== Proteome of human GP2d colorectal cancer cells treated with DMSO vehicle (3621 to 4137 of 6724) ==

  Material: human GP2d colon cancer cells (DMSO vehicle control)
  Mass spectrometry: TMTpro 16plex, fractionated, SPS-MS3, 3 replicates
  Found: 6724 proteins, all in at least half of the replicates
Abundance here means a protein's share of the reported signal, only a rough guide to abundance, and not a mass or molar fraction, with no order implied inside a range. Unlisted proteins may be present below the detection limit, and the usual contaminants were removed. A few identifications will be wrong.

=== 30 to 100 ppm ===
ATP-binding cassette sub-family B member 6 (ABCB6); Lysosomal acid phosphatase (ACP2); Prostatic acid phosphatase (ACP3); Disintegrin and metalloproteinase domain-containing protein 15 (ADAM15); Arf-GAP with dual PH domain-containing protein 1 (ADAP1); RNA demethylase ALKBH5 (ALKBH5); AP-2 complex subunit mu (AP2M1); DNA dC->dU-editing enzyme APOBEC-3B (APOBEC3B); Arginase-2, mitochondrial (ARG2); Rho GTPase-activating protein 4 (ARHGAP4); Rho guanine nucleotide exchange factor 10-like protein (ARHGEF10L); AT-rich interactive domain-containing protein 2 (ARID2); AT-rich interactive domain-containing protein 4B (ARID4B); ADP-ribosylation factor-like protein 8A (ARL8A); Arylsulfatase L (ARSL); Phospholipid-transporting ATPase IH (ATP11A); Cell death regulator Aven (AVEN); Axin-1 (AXIN1); Beta-1,3-glucosyltransferase (B3GLCT); 2-oxoisovalerate dehydrogenase subunit alpha, mitochondrial (BCKDHA); B-cell lymphoma/leukemia 10 (BCL10); BolA-like protein 3 (BOLA3); Serine/threonine-protein kinase B-raf (BRAF); BRI3-binding protein (BRI3BP); Mitochondrial protein C2orf69 (C2orf69); Calcium/calmodulin-dependent protein kinase type 1D (CAMK1D); Carnosine N-methyltransferase (CARNMT1); Coiled-coil domain-containing protein 85C (CCDC85C).
Centromere-associated protein E (CENPE); Centromere protein H (CENPH); Centrosomal protein of 76 kDa (CEP76); Centrosomal protein of 78 kDa (CEP78); Centrin-3 (CETN3); Rab proteins geranylgeranyltransferase component A 2 (CHML); Charged multivesicular body protein 4c (CHMP4C); Chromosome transmission fidelity protein 18 homolog (CHTF18); Cyclin-dependent kinase 2-interacting protein (CINP); CLK4-associating serine/arginine rich protein (CLASRP); CAP-Gly domain-containing linker protein 1 (CLIP1); Protein CMSS1 (CMSS1); CKLF-like MARVEL transmembrane domain-containing protein 6 (CMTM6); Conserved oligomeric Golgi complex subunit 5 (COG5); COMM domain-containing protein 10 (COMMD10); Carbamoyl-phosphate synthase [ammonia], mitochondrial (CPS1); Cytokine receptor-like factor 3 (CRLF3); Cleavage stimulation factor subunit 2 (CSTF2); C-terminal-binding protein 2 (CTBP2); Cytochrome P450 20A1 (CYP20A1); CXXC motif containing zinc binding protein (CZIB); Dynactin subunit 6 (DCTN6); dCTP pyrophosphatase 1 (DCTPP1); DnaJ homolog subfamily B member 4 (DNAJB4); Deoxyribonuclease-2-alpha (DNASE2); 2-(3-amino-3-carboxypropyl)histidine synthase subunit 1 (DPH1); Evolutionarily conserved signaling intermediate in Toll pathway, mitochondrial (ECSIT); Egl nine homolog 1 (EGLN1).
Eukaryotic translation initiation factor 2-alpha kinase 3 (EIF2AK3); Gamma-enolase (ENO2); Nucleoside diphosphate phosphatase ENTPD5 (ENTPD5); Band 4.1-like protein 5 (EPB41L5); Exocyst complex component 6B (EXOC6B); Serine protease FAM111B (FAM111B); Protein FAM91A1 (FAM91A1); FERM, ARHGEF and pleckstrin domain-containing protein 2 (FARP2); Phenylalanine--tRNA ligase, mitochondrial (FARS2); Ferrochelatase, mitochondrial (FECH); FYVE, RhoGEF and PH domain-containing protein 4 (FGD4); FHF complex subunit HOOK interacting protein 2A (FHIP2A); Alpha-(1,3)-fucosyltransferase 4 (FUT4); N-acetylgalactosamine-6-sulfatase (GALNS); Glycerophosphodiester phosphodiesterase 1 (GDE1); ADP-ribosylation factor-binding protein GGA3 (GGA3); D-glucuronyl C5-epimerase (GLCE); Glycosyltransferase 8 domain-containing protein 1 (GLT8D1); Glia maturation factor beta (GMFB); Geminin (GMNN); Guanine nucleotide-binding protein subunit alpha-12 (GNA12); Guanine nucleotide-binding protein G(q) subunit alpha (GNAQ); Glucosamine-6-phosphate deaminase 2 (GNPDA2); GPI-anchor transamidase component GPAA1 (GPAA1); GPALPP motifs-containing protein 1 (GPALPP1); GrpE protein homolog 2, mitochondrial (GRPEL2); Glutathione S-transferase theta-1 (GSTT1); Histone H1.4 (H1-4).
HAUS augmin-like complex subunit 8 (HAUS8); Guanosine-3',5'-bis(diphosphate) 3'-pyrophosphohydrolase MESH1 (HDDC3); Probable E3 ubiquitin-protein ligase HERC1 (HERC1); Protein HIRA (HIRA); Protein Hook homolog 2 (HOOK2); Huntingtin (HTT); Iron-sulfur cluster assembly factor IBA57, mitochondrial (IBA57); MICOS complex subunit MIC60 (IMMT); U3 small nucleolar ribonucleoprotein protein IMP3 (IMP3); U3 small nucleolar ribonucleoprotein protein IMP4 (IMP4); Phosphatidylinositol 3,4,5-trisphosphate 5-phosphatase 2 (INPPL1); Integrator complex subunit 10 (INTS10); Interferon regulatory factor 2-binding protein 1 (IRF2BP1); Interferon regulatory factor 3 (IRF3); Bifunctional arginine demethylase and lysyl-hydroxylase JMJD6 (JMJD6); Histone acetyltransferase KAT7 (KAT7); Uncharacterized protein KIAA1671 (KIAA1671); Legumain (LGMN); LIM domain-containing protein 1 (LIMD1); Protein LRATD2 (LRATD2); Leucine-rich repeat flightless-interacting protein 2 (LRRFIP2); E3 ubiquitin-protein ligase LRSAM1 (LRSAM1); U6 snRNA-associated Sm-like protein LSm1 (LSM1); Metastasis-associated in colon cancer protein 1 (MACC1); Mitogen-activated protein kinase 3 (MAPK3); MAP kinase-activated protein kinase 2 (MAPKAPK2); Myoglobin (MB); Histone-lysine N-methyltransferase MECOM (MECOM).
Methyl-CpG-binding protein 2 (MECP2); Mediator of RNA polymerase II transcription subunit 20 (MED20); Mediator of RNA polymerase II transcription subunit 4 (MED4); Mediator of RNA polymerase II transcription subunit 6 (MED6); Protein MEMO1 (MEMO1); N(6)-adenosine-methyltransferase non-catalytic subunit METTL14 (METTL14); 12S rRNA N(4)-cytidine methyltransferase METTL15 (METTL15); Alpha-1,6-mannosyl-glycoprotein 2-beta-N-acetylglucosaminyltransferase (MGAT2); Microsomal glutathione S-transferase 2 (MGST2); Mesoderm induction early response protein 1 (MIER1); Uncharacterized protein MISP3 (MISP3); Muskelin (MKLN1); MOB-like protein phocein (MOB4); Mortality factor 4-like protein 2 (MORF4L2); M-phase phosphoprotein 8 (MPHOSPH8); Large ribosomal subunit protein bL17m (MRPL17); Large ribosomal subunit protein mL62 (MRPL58); Metastasis-associated protein MTA3 (MTA3); Mitochondrial fission regulator 1 (MTFR1); NCK-interacting protein with SH3 domain (NCKIPSD); Nuclear receptor coactivator 5 (NCOA5); Neuronal calcium sensor 1 (NCS1); NADH dehydrogenase [ubiquinone] 1 alpha subcomplex subunit 5 (NDUFA5); E3 ubiquitin-protein ligase NEDD4-like (NEDD4L); 60S ribosome subunit biogenesis protein NIP7 homolog (NIP7); Nischarin (NISCH); NPC intracellular cholesterol transporter 1 (NPC1); N-terminal Xaa-Pro-Lys N-methyltransferase 1 (NTMT1).
Centriole and centriolar satellite protein OFD1 (OFD1); Opioid growth factor receptor (OGFR); Esterase OVCA2 (OVCA2); Transmembrane prolyl 4-hydroxylase (P4HTM); Poly(ADP-ribose) glycohydrolase (PARG); Protein mono-ADP-ribosyltransferase PARP12 (PARP12); Peroxisomal biogenesis factor 3 (PEX3); Membrane-associated progesterone receptor component 2 (PGRMC2); GPI-anchor transamidase component PIGT (PIGT); Phosphatidylinositol 4-phosphate 3-kinase C2 domain-containing subunit beta (PIK3C2B); PIN2/TERF1-interacting telomerase inhibitor 1 (PINX1); Phospholipase B-like 1 (PLBD1); Putative phospholipase B-like 2 (PLBD2); Plexin-A1 (PLXNA1); GDP-fucose protein O-fucosyltransferase 2 (POFUT2); DNA polymerase alpha subunit B (POLA2); DNA-directed RNA polymerase II subunit RPB9 (POLR2I); DNA-directed RNA polymerase II subunit RPB11-a (POLR2J/POLR2J2/POLR2J3); Liprin-beta-1 (PPFIBP1); Serine/threonine-protein phosphatase PP1-alpha catalytic subunit (PPP1CA); Protein phosphatase inhibitor 2 (PPP1R2/PPP1R2B); Parathymosin (PTMS); Tyrosine-protein phosphatase non-receptor type 3 (PTPN3); Putative peptidyl-tRNA hydrolase PTRHD1 (PTRHD1); Pseudouridylate synthase PUS7L (PUS7L); Ras-related protein Rab-13 (RAB13); Ras-related protein Rab-3D (RAB3D); Ras-related protein Rab-4A (RAB4A).
Ras-related protein Rap-2b (RAP2B); Probable RNA-binding protein 19 (RBM19); RNA-binding protein 6 (RBM6); RalBP1-associated Eps domain-containing protein 1 (REPS1); Serine/threonine-protein kinase RIO3 (RIOK3); mRNA-capping enzyme (RNGTT); Ribosomal protein eL42-like (RPL36AL); RRP15-like protein (RRP15); Arginine/serine-rich coiled-coil protein 2 (RSRC2); Protein S100-A6 (S100A6); Histone deacetylase complex subunit SAP130 (SAP130); Small COPII coat GTPase SAR1A (SAR1A); Protein SCAI (SCAI); Signal peptidase complex catalytic subunit SEC11C (SEC11C); O-phosphoseryl-tRNA(Sec) selenium transferase (SEPSECS); Histone-lysine N-methyltransferase SETD2 (SETD2); Probable helicase senataxin (SETX); Splicing factor, suppressor of white-apricot homolog (SFSWAP); SH3 domain-binding glutamic acid-rich-like protein 2 (SH3BGRL2); ADP/ATP translocase 3 (SLC25A6); Equilibrative nucleoside transporter 1 (SLC29A1); Sodium bicarbonate cotransporter 3 (SLC4A7); Stromal membrane-associated protein 1 (SMAP1); SNARE-associated protein Snapin (SNAPIN); Sorting nexin-18 (SNX18); Sortilin (SORT1); Transcription factor Sp1 (SP1); SPATS2-like protein (SPATS2L).
S1 RNA-binding domain-containing protein 1 (SRBD1); Signal transducer and activator of transcription 6 (STAT6); STING ER exit protein (STEEP1); Stimulator of interferon genes protein (STING1); Syntaxin-17 (STX17); Sulfite oxidase, mitochondrial (SUOX); Surfeit locus protein 1 (SURF1); Pre-mRNA-splicing factor SYF2 (SYF2); Transport and Golgi organization protein 6 homolog (TANGO6); TRPM8 channel-associated factor 1 (TCAF1); Telomeric repeat-binding factor 1 (TERF1); Telomeric repeat-binding factor 2 (TERF2); Acyl-coenzyme A thioesterase THEM4 (THEM4); Mitochondrial import inner membrane translocase subunit Tim29 (TIMM29); TLC domain-containing protein 3A (TLCD3A); Transmembrane emp24 domain-containing protein 4 (TMED4); Transmembrane protein 41A (TMEM41A); Transmembrane protein 70, mitochondrial (TMEM70); TOM1-like protein 1 (TOM1L1); Cellular tumor antigen p53 (TP53); Tumor protein p53-inducible protein 11 (TP53I11); Transformer-2 protein homolog alpha (TRA2A); Translocating chain-associated membrane protein 1 (TRAM1); Trafficking protein particle complex subunit 10 (TRAPPC10); Trafficking protein particle complex subunit 4 (TRAPPC4); tRNA (guanine(27)-N(2))-dimethyltransferase (TRMT1L); Tubulin beta-2A chain (TUBB2A/TUBB2B); Tubulin beta-6 chain (TUBB6).
Thioredoxin-like protein 4B (TXNL4B); Ubiquitin-associated domain-containing protein 2 (UBAC2); Ubiquitin-conjugating enzyme E2 variant 3 (UEVLD); BRCA1-A complex subunit RAP80 (UIMC1); Cytochrome b-c1 complex subunit 9 (UQCR10); Vesicle transport through interaction with t-SNAREs homolog 1A (VTI1A); Actin nucleation-promoting factor WASL (WASL); WD repeat-containing protein 13 (WDR13); Serine/threonine-protein kinase WNK1 (WNK1); DNA repair protein XRCC4 (XRCC4); YEATS domain-containing protein 4 (YEATS4); YTH domain-containing family protein 1 (YTHDF1); Zinc finger and BTB domain-containing protein 7B (ZBTB7B); Zinc finger protein 143 (ZNF143); Zinc finger protein 644 (ZNF644).

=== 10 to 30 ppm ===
Protein AAR2 homolog (AAR2); ATP-binding cassette sub-family C member 3 (ABCC3); Lysophosphatidylserine lipase ABHD12 (ABHD12); Peroxisomal acyl-coenzyme A oxidase 3 (ACOX3); Adenosine deaminase (ADA); tRNA-specific adenosine deaminase 2 (ADAT2); Aldo-keto reductase family 1 member C3 (AKR1C3/AKR1C1); GDP-Man:Man(3)GlcNAc(2)-PP-Dol alpha-1,2-mannosyltransferase (ALG11); Dolichyl pyrophosphate Man9GlcNAc2 alpha-1,3-glucosyltransferase (ALG6); Ankyrin repeat and KH domain-containing protein 1 (ANKHD1); Ankyrin repeat domain-containing protein 27 (ANKRD27); Anoctamin-10 (ANO10); Apoptotic protease-activating factor 1 (APAF1); AT-rich interactive domain-containing protein 1B (ARID1B); AT-rich interactive domain-containing protein 5B (ARID5B); Armadillo repeat-containing X-linked protein 3 (ARMCX3); Arrestin domain-containing protein 1 (ARRDC1); Phospholipid-transporting ATPase IF (ATP11B); Transcriptional regulator ATRX (ATRX); Aurora kinase B (AURKB); BRISC and BRCA1-A complex member 1 (BABAM1); Biogenesis of lysosome-related organelles complex 1 subunit 5 (BLOC1S5); BMP-2-inducible protein kinase (BMP2K); BLOC-1-related complex subunit 5 (BORCS5); Nucleosome-remodeling factor subunit BPTF (BPTF); Lys-63-specific deubiquitinase BRCC36 (BRCC3); Bromodomain-containing protein 7 (BRD7); Bromodomain-containing protein 8 (BRD8); UPF0696 protein C11orf68 (C11orf68).
Calmodulin-regulated spectrin-associated protein 1 (CAMSAP1); Caspase-8 (CASP8); Chromobox protein homolog 8 (CBX8); Coiled-coil domain-containing protein 127 (CCDC127); CD151 antigen (CD151); Complement decay-accelerating factor (CD55); Ubiquitin-conjugating enzyme E2 R1 (CDC34); Cell division control protein 45 homolog (CDC45); Cell division cycle-associated protein 2 (CDCA2); Threonylcarbamoyladenosine tRNA methylthiotransferase (CDKAL1); Chromodomain Y-like protein (CDYL); Cell adhesion molecule CEACAM6 (CEACAM6); Carboxylesterase 3 (CES3); Cystic fibrosis transmembrane conductance regulator (CFTR); Mitochondrial intermembrane space import and assembly protein 40 (CHCHD4); Chromodomain-helicase-DNA-binding protein 2 (CHD2); Serine/threonine-protein kinase Chk1 (CHEK1); Serine/threonine-protein kinase Chk2 (CHEK2); Tetranectin (CLEC3B); Dual specificity protein kinase CLK1 (CLK1); CCR4-NOT transcription complex subunit 6-like (CNOT6L); CCR4-NOT transcription complex subunit 8 (CNOT8); Bifunctional coenzyme A synthase (COASY); COMM domain-containing protein 5 (COMMD5); COP9 signalosome complex subunit 7b (COPS7B); 2-methoxy-6-polyprenyl-1,4-benzoquinol methylase, mitochondrial (COQ5); Cleavage and polyadenylation specificity factor subunit 4 (CPSF4); RNA polymerase II subunit A C-terminal domain phosphatase (CTDP1); CUE domain-containing protein 2 (CUEDC2).
Cytoplasmic FMR1-interacting protein 2 (CYFIP2); D-2-hydroxyglutarate dehydrogenase, mitochondrial (D2HGDH); Dolichyl-diphosphooligosaccharide--protein glycosyltransferase subunit DAD1 (DAD1); Diacylglycerol lipase-beta (DAGLB); Death-associated protein kinase 2 (DAPK2); Dysbindin domain-containing protein 1 (DBNDD1); ATP-dependent RNA helicase DDX50 (DDX50); ATP-dependent RNA helicase DDX55 (DDX55); Dehydrogenase/reductase SDR family member 4 (DHRS4); Putative ATP-dependent RNA helicase DHX57 (DHX57); Protein diaphanous homolog 3 (DIAPH3); Dimethyladenosine transferase (DIMT1); Disks large-associated protein 4 (DLGAP4); DnaJ homolog subfamily C member 5 (DNAJC5); Zinc finger protein ubi-d4 (DPF2); Ephrin-B1 (EFNB1); Ephrin-B2 (EFNB2); Etoposide-induced protein 2.4 homolog (EI24); ER membrane protein complex subunit 2 (EMC2); Protein 4.1 (EPB41); Splicing factor ESS-2 homolog (ESS2); Nuclease EXOG, mitochondrial (EXOG); Protein NOXP20 (FAM114A1); Protein FAM210A (FAM210A); Protein FAM76B (FAM76B); Protein FAM83D (FAM83D); Protein FAM83G (FAM83G); Filamin-binding LIM protein 1 (FBLIM1); FGFR1 oncogene partner 2 (FGFR1OP2).
FLYWCH family member 2 (FLYWCH2); Hepatocyte nuclear factor 3-alpha (FOXA1); Fucose-1-phosphate guanylyltransferase (FPGT); Gamma-aminobutyric acid receptor-associated protein-like 2 (GABARAPL2); GH3 domain-containing protein (GHDC); Glucose-induced degradation protein 8 homolog (GID8); ARF GTPase-activating protein GIT1 (GIT1); Protein GPR107 (GPR107); Glutathione peroxidase 2 (GPX2); Eukaryotic peptide chain release factor GTP-binding subunit ERF3B (GSPT2); Guanylyl cyclase C (GUCY2C); HEAT repeat-containing protein 5A (HEATR5A); E3 ISG15--protein ligase HERC5 (HERC5); Heme oxygenase 1 (HMOX1); Hepatocyte nuclear factor 4-alpha (HNF4A); Homeobox protein Hox-B8 (HOXB8/HOXC8); Integrator complex subunit 9 (INTS9); Iron-responsive element-binding protein 2 (IREB2); Iron-sulfur cluster assembly 2 homolog, mitochondrial (ISCA2); Junctophilin-1 (JPH1); Keratinocyte-associated transmembrane protein 2 (KCT2); Lysine-specific demethylase 5C (KDM5C); Kinesin-like protein KIF18B (KIF18B); Lipid droplet-associated hydrolase (LDAH); Low-density lipoprotein receptor (LDLR); LETM1 domain-containing protein 1 (LETMD1); Phospholysine phosphohistidine inorganic pyrophosphate phosphatase (LHPP); Leucine-rich repeat and calponin homology domain-containing protein 1 (LRCH1); Volume-regulated anion channel subunit LRRC8A (LRRC8A).
U6 snRNA-associated Sm-like protein LSm3 (LSM3); Lymphocyte antigen 75 (LY75); LysM and putative peptidoglycan-binding domain-containing protein 2 (LYSMD2); Macoilin (MACO1); E3 ubiquitin-protein transferase MAEA (MAEA); Serine/threonine-protein kinase MARK2 (MARK2); Calcium uniporter regulatory subunit MCUb, mitochondrial (MCUB); Mediator of RNA polymerase II transcription subunit 16 (MED16); DNA mismatch repair protein Mlh1 (MLH1); Mixed lineage kinase domain-like protein (MLKL); rRNA methyltransferase 2, mitochondrial (MRM2); Large ribosomal subunit protein bL32m (MRPL32); Large ribosomal subunit protein mL51 (MRPL51); Moesin (MSN); Mitochondrial amidoxime reducing component 2 (MTARC2); Mitochondrial ribosome-associated GTPase 2 (MTG2); 5-formyltetrahydrofolate cyclo-ligase (MTHFS); Microtubule-associated tumor suppressor 1 (MTUS1); Unconventional myosin-XIX (MYO19); N-alpha-acetyltransferase 16, NatA auxiliary subunit (NAA16); N-alpha-acetyltransferase 30 (NAA30); Neurochondrin (NCDN); Nuclear distribution protein nudE homolog 1 (NDE1); NADH dehydrogenase [ubiquinone] 1 alpha subcomplex subunit 2 (NDUFA2); NADH dehydrogenase [ubiquinone] 1 beta subcomplex subunit 1 (NDUFB1); NADH dehydrogenase [ubiquinone] 1 beta subcomplex subunit 3 (NDUFB3); NADH dehydrogenase [ubiquinone] 1 beta subcomplex subunit 5, mitochondrial (NDUFB5); NADH dehydrogenase [ubiquinone] iron-sulfur protein 4, mitochondrial (NDUFS4); Nectin-2 (NECTIN2).
Nuclear factor of activated T-cells 5 (NFAT5); Nuclear factor related to kappa-B-binding protein (NFRKB); NFU1 iron-sulfur cluster scaffold homolog, mitochondrial (NFU1); NLR family member X1 (NLRX1); Nephronectin (NPNT); 7-methylguanosine phosphate-specific 5'-nucleotidase (NT5C3B); Endonuclease III-like protein 1 (NTHL1); Kinetochore protein Nuf2 (NUF2); Nucleoporin NUP42 (NUP42); 2'-5'-oligoadenylate synthase 1 (OAS1); Prolyl 3-hydroxylase OGFOD1 (OGFOD1); Oxidoreductase NAD-binding domain-containing protein 1 (OXNAD1); Protein PALS1 (PALS1); Pantothenate kinase 1 (PANK1); Chronophin (PDXP); Prefoldin subunit 4 (PFDN4); 6-phosphofructo-2-kinase/fructose-2,6-bisphosphatase 4 (PFKFB4); Membrane-associated progesterone receptor component 1 (PGRMC1); Pleckstrin homology-like domain family A member 2 (PHLDA2); Phosphatidylinositol 3-kinase regulatory subunit beta (PIK3R2); Peptidyl-prolyl cis-trans isomerase NIMA-interacting 1 (PIN1); Pleckstrin homology domain-containing family A member 6 (PLEKHA6); Patatin-like phospholipase domain-containing protein 6 (PNPLA6); Pyridoxine-5'-phosphate oxidase (PNPO); DNA-directed RNA polymerase III subunit RPC5 (POLR3E); DNA-directed RNA polymerase III subunit RPC7 (POLR3G); Protein phosphatase 3 catalytic subunit alpha (PPP3CA); Serine/threonine-protein phosphatase 6 regulatory subunit 2 (PPP6R2); DNA primase large subunit (PRIM2).
5'-AMP-activated protein kinase catalytic subunit alpha-2 (PRKAA2); Serine protease 23 (PRSS23); Presenilin-1 (PSEN1); Pentatricopeptide repeat-containing protein 1, mitochondrial (PTCD1); Tyrosine-protein phosphatase non-receptor type 12 (PTPN12); Receptor-type tyrosine-protein phosphatase F (PTPRF); Peptidyl-tRNA hydrolase (PTRH1); Pumilio homolog 2 (PUM2); Queuine tRNA-ribosyltransferase accessory subunit 2 (QTRT2); Ras-related protein Rab-19 (RAB19); Ras-related protein Rab-22A (RAB22A); Rab3 GTPase-activating protein non-catalytic subunit (RAB3GAP2); Retinoic acid-induced protein 1 (RAI1); RING finger and CHY zinc finger domain-containing protein 1 (RCHY1); Retinol dehydrogenase 10 (RDH10); Rapamycin-insensitive companion of mTOR (RICTOR); Antiviral innate immune response receptor RIG-I (RIGI); Ras and Rab interactor 1 (RIN1); Ribonuclease H2 subunit A (RNASEH2A); E3 ubiquitin-protein ligase RING2 (RNF2); E3 ubiquitin-protein ligase RNF25 (RNF25); E3 ubiquitin-protein ligase RNF31 (RNF31); Small ribosomal subunit protein uS8 (RPS15A); Lysine-specific demethylase 9 (RSBN1); Histone deacetylase complex subunit SAP30 (SAP30); Myotubularin-related protein 5 (SBF1); Stearoyl-CoA desaturase 5 (SCD5); Syndecan-1 (SDC1); Protein transport protein Sec61 subunit gamma (SEC61G).
Small EDRK-rich factor 2 (SERF2); Serpin B8 (SERPINB8); Sestrin-2 (SESN2); SAGA-associated factor 29 (SGF29); Endophilin-A1 (SH3GL2); Endophilin-B2 (SH3GLB2); Protein Shroom3 (SHROOM3); Signal-induced proliferation-associated 1-like protein 1 (SIPA1L1); Ski-like protein (SKIL); SLAIN motif-containing protein 2 (SLAIN2); Solute carrier family 25 member 16 (SLC25A16); Solute carrier family 26 member 6 (SLC26A6); Solute carrier family 2, facilitated glucose transporter member 1 (SLC2A1); Zinc transporter 7 (SLC30A7); Choline transporter-like protein 2 (SLC44A2); Small integral membrane protein 7 (SMIM7); Small nuclear ribonucleoprotein E (SNRPE); Transcription factor Sp6 (SP6); Cytospin-B (SPECC1); RNA polymerase II subunit A C-terminal domain phosphatase SSU72 (SSU72); STAM-binding protein (STAMBP); Signal-transducing adaptor protein 2 (STAP2); StAR-related lipid transfer protein 5 (STARD5); Stromal interaction molecule 2 (STIM2); Sin3 histone deacetylase corepressor complex component SDS3 (SUDS3); Transcription initiation factor TFIID subunit 2 (TAF2); Transcription initiation factor TFIID subunit 6 (TAF6); Tectonic-3 (TCTN3); Tectonin beta-propeller repeat-containing protein 2 (TECPR2).
Terminal nucleotidyltransferase 4B (TENT4B); Transforming growth factor-beta receptor-associated protein 1 (TGFBRAP1); Thymocyte nuclear protein 1 (THYN1); Complex I assembly factor TIMMDC1, mitochondrial (TIMMDC1); Transmembrane 9 superfamily member 1 (TM9SF1); DGAT1/2-independent enzyme synthesizing storage lipids (TMEM68); Sigma intracellular receptor 2 (TMEM97); Transmembrane protein 9B (TMEM9B); Tumor necrosis factor receptor superfamily member 10A (TNFRSF10A); TNFAIP3-interacting protein 1 (TNIP1); Tensin-3 (TNS3); DNA topoisomerase 2-binding protein 1 (TOPBP1); TOX high mobility group box family member 4 (TOX4); Tubulin polymerization-promoting protein family member 3 (TPPP3); Metalloprotease TIKI1 (TRABD2A); Pachytene checkpoint protein 2 homolog (TRIP13); tRNA:m(4)X modification enzyme TRM13 homolog (TRMT13); Hamartin (TSC1); Tetraspanin-8 (TSPAN8); Thiosulfate sulfurtransferase/rhodanese-like domain-containing protein 2 (TSTD2); Terminal uridylyltransferase 7 (TUT7); Twinkle mtDNA helicase (TWNK); Thioredoxin reductase 2, mitochondrial (TXNRD2); Peroxisomal leader peptide-processing protease (TYSND1); Ubiquitin-conjugating enzyme E2 D4 (UBE2D4/UBE2D1); Ubiquitin-conjugating enzyme E2 G1 (UBE2G1); Ubiquitin-conjugating enzyme E2 J1 (UBE2J1); E3 ubiquitin-protein ligase UBR3 (UBR3); Ubiquitin-fold modifier-conjugating enzyme 1 (UFC1).
Ubiquitin carboxyl-terminal hydrolase 22 (USP22); Something about silencing protein 10 (UTP3); Vesicle-associated membrane protein 8 (VAMP8); Syndetin (VPS50); WASH complex subunit 3 (WASHC3); WW domain-binding protein 4 (WBP4); WD repeat domain phosphoinositide-interacting protein 3 (WDR45B); Protein YIPF3 (YIPF3); Zinc finger and BTB domain-containing protein 7A (ZBTB7A); Palmitoyltransferase ZDHHC3 (ZDHHC3); mRNA decay activator protein ZFP36L2 (ZFP36L2); Zinc finger FYVE domain-containing protein 21 (ZFYVE21); Zinc finger CCCH-type with G patch domain-containing protein (ZGPAT); Zinc finger protein 384 (ZNF384); Zinc finger protein 592 (ZNF592); Zinc finger HIT domain-containing protein 3 (ZNHIT3); Protein zwilch homolog (ZWILCH).